Title: Binding partner of ACD11 1 (BPA1) in Arabidopsis thaliana

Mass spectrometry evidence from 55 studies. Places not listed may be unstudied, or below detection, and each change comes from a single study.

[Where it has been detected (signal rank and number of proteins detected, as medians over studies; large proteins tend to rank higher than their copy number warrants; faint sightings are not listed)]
  dry seed [#350 of 2800 (1 study)]
  cell suspension culture [#770 of 4800 (1 study)]
  seed [#480 of 1400 (3 studies, 220 to 530)]
  cultured cells [#1100 of 3500 (3 studies, 450 to 1200)]
  leaf [#990 of 2800 (11 studies, middle half 850 to 1200)]
  root [#1300 of 4700 (6 studies, 510 to 5500)]
  whole plant [#1400 of 4600 (4 studies, 910 to 1700)]
  seedling [#1300 of 4000 (17 studies, middle half 1100 to 1600)]
  shoot [#1500 of 4100 (4 studies, 1100 to 1900)]
  seedling (Arabidopsis thaliana with Actinacidiphila cocklensis) [#1100 of 2400 (1 study)]
  seedling (Arabidopsis thaliana with Actinacidiphila bryophytorum) [#1500 of 2400 (1 study)]
  leaf epidermis (Arabidopsis thaliana with Fusarium graminearum) [#2000 of 3600 (1 study)]
  rosette [#2200 of 3800 (3 studies, 890 to 3200)]
  leaf epidermis [#2300 of 3700 (1 study)]
  mature pollen [#2600 of 3700 (1 study)]

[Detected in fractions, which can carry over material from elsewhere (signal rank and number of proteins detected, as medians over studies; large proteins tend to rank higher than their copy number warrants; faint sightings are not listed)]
  germinating seed, heat-stable proteome [#80 of 490 (1 study)]
  seedling, heat-stable proteome [#130 of 650 (1 study)]
  seed, monosomes [#780 of 6300 (1 study)]
  cell suspension culture, soluble fraction [#810 of 6000 (1 study)]
  seed, polysomes [#1200 of 6400 (1 study)]

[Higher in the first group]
  leaves of hydroponically grown Arabidopsis thaliana Col-0 wild-type plants; cold (5 °C, 7 days) in the dark vs 20 °C at standard light, both with dexamethasone: 4.7x
  seeds of Arabidopsis thaliana accession Cvi-0 vs seeds of Arabidopsis thaliana accession Col-0; Cvi-0 vs Col-0, imbibed seeds, polysomal fraction: 2.2x (n=3)
  Arabidopsis thaliana Col-0 plants; nitrogen starvation vs control with nitrogen: 1.8x (n=4)
  Arabidopsis thaliana plants; nitrogen starvation vs control with nitrogen, in atg5 knockout: 2.1x (n=4)
  Arabidopsis thaliana plants; nitrogen starvation vs control with nitrogen, in atg7 knockout: 1.6x (n=4)
  Arabidopsis thaliana plants; carbon starvation vs control with carbon, in atg8 nine-gene mutant: 1.7x (n=4)
  Arabidopsis thaliana plants; nitrogen starvation vs control with nitrogen, in atg8 nine-gene mutant: 1.9x (n=4)

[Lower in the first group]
  roots of Arabidopsis thaliana seedlings; G. diazotrophicus PAL5 volatiles (21 days) vs no volatiles: 1.8x (n=3)
  whole seedlings of Arabidopsis thaliana Col-0 grown 3 days in the dark; 72 h white light vs 0 h (etiolated): 1.8x (n=3)
  whole seedlings of Arabidopsis thaliana Col-0 grown 3 days in the dark; 96 h white light vs 0 h (etiolated): 1.5x (n=3)

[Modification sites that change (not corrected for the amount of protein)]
  K224 ubiquitination (K-ε-GG) (Q9LFD5): 10-day-old Arabidopsis thaliana seedlings; dexamethasone (10 µM, 6 h, VND7 induction) vs mock, in VND7-VP16-GR line: 2.1x higher (n=4)